## Polar metabolites of the normal mouse spleen (negative-mode LC-MS)

Spleens were taken from control mice that had received saline infusions instead of iron and were not irradiated. Tissue was extracted in methanol, acetonitrile and water, and anions were measured by reversed-phase LC-MS in negative ion mode. The spleen combines lymphoid white pulp with blood-filled red pulp, where aged red cells are removed.

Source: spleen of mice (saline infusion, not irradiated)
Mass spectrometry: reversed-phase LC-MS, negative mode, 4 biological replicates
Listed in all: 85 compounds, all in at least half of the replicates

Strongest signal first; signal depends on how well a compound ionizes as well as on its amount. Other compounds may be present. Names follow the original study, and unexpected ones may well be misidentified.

| name | seen in |
| --- | --- |
| Taurine | 4/4 |
| Lactic acid | 4/4 |
| Phosphate | 4/4 |
| Phosphoethanolamine | 4/4 |
| Uric acid | 4/4 |
| Xanthine | 4/4 |
| Palmitic acid | 4/4 |
| Malic acid | 4/4 |
| dGMP | 4/4 |
| FA 20:4 | 4/4 |
| FA 18:2 | 4/4 |
| Citric acid | 4/4 |
| FA 18:1 | 4/4 |
| Glycerol 3-phosphate | 4/4 |
| Succinic acid | 4/4 |
| Pyrophosphate | 4/4 |
| Pelargonic acid | 4/4 |
| Quinolinic acid | 4/4 |
| Uracil | 4/4 |
| Pyruvic acid | 4/4 |
| Dehydroascorbic acid | 4/4 |
| Glucose | 4/4 |
| Docosahexaenoic acid | 4/4 |
| IMP | 4/4 |
| Itaconic acid | 4/4 |
| ADP | 4/4 |
| GMP | 4/4 |
| Caprylic acid | 4/4 |
| Fumaric acid | 4/4 |
| UMP | 4/4 |
| Fructose 6-phosphate | 4/4 |
| Docosapentaenoic acid | 4/4 |
| 3-Hydroxyisobutyric acid | 4/4 |
| Glycerophosphoethanolamine | 4/4 |
| EPA | 4/4 |
| FA 16:1 | 4/4 |
| Caproic acid | 4/4 |
| Myristic acid | 4/4 |
| FA 18:3 | 4/4 |
| Heptanoic acid | 4/4 |
| Ribose 1-phosphate | 4/4 |
| Allantoin | 4/4 |
| Dihomo-gamma-linolenic acid | 4/4 |
| Capric acid | 4/4 |
| ADP-ribose | 4/4 |
| 2-Oxoglutaric acid | 4/4 |
| Lauric acid | 4/4 |
| UDP-glucose | 4/4 |
| 5,6-Dihydrothymine | 4/4 |
| 2-Phosphoglyceric acid or 3-Phosphoglyceric acid | 4/4 |
| ATP | 4/4 |
| 2-Hydroxyglutaric acid | 4/4 |
| CDP-ethanolamine | 4/4 |
| Glyceraldehyde 3-phosphate or Dihydroxyacetone phosphate | 4/4 |
| Mannitol or Sorbitol | 4/4 |
| Sedoheptulose 1-phosphate | 4/4 |
| Arabitol or Xylitol or Ribitol | 4/4 |
| N-Acetylneuraminic acid | 4/4 |
| Thymidine | 4/4 |
| N-Glycolylneuraminic acid | 4/4 |
| Fructose 1,6-bisphosphate | 4/4 |
| Butyric acid | 4/4 |
| Glucosamine 1-phosphate | 4/4 |
| Glucuronic acid | 4/4 |
| GDP | 4/4 |
| UDP-glucuronic acid | 4/4 |
| 3-Sulfocatechol | 4/4 |
| Guanosine | 4/4 |
| Adenylosuccinic acid | 4/4 |
| Dodecanedioic acid | 4/4 |
| Ribose | 4/4 |
| CDP | 4/4 |
| Rhamnose | 4/4 |
| Phosphoenolpyruvic acid | 4/4 |
| Erythrose 4-phosphate | 4/4 |
| 2-Oxoglutaramic acid | 4/4 |
| FA 14:1 | 4/4 |
| Oxaloacetic acid | 4/4 |
| 2-Aminomuconic acid | 4/4 |
| 6-Phosphogluconic acid | 4/4 |
| S1P | 4/4 |
| dAMP | 4/4 |
| N-Acetylcitrulline | 4/4 |
| 6-Phosphogluconolactone | 4/4 |
| Maltose or Sucrose | 3/4 |

Taurine and lactate lead the list, followed by phosphate and phosphoethanolamine. The purine breakdown products uric acid and xanthine rank highly, and free fatty acids such as palmitic, arachidonic and linoleic acid are prominent. The red pulp holds a lot of blood, so some metabolites come partly from erythrocytes and plasma.